sucD, Succinate-semialdehyde dehydrogenase (NAD(P)+), Clostridioides difficile [Q185L7]

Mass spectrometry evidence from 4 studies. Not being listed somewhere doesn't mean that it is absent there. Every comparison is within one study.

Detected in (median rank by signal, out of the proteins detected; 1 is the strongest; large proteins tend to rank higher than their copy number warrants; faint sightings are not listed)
  cultured cells (Clostridioides difficile with Agathobacter rectalis) | rank 6 of 1700 (1 study)
  spores | rank 59 of 1100 (1 study)
  cultured cells | rank 100 of 1700 (2 studies, 11 to 200)

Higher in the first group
  co-culture with Agathobacter rectalis vs mono-culture, in Clostridioides difficile 630 grown anaerobically in mGAM medium: 1.6× (n=4)

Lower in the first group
  spores vs vegetative cells, in spores of Clostridioides difficile 630 vs vegetative cells of Clostridioides difficile 630 grown in culture: 46× (n=3)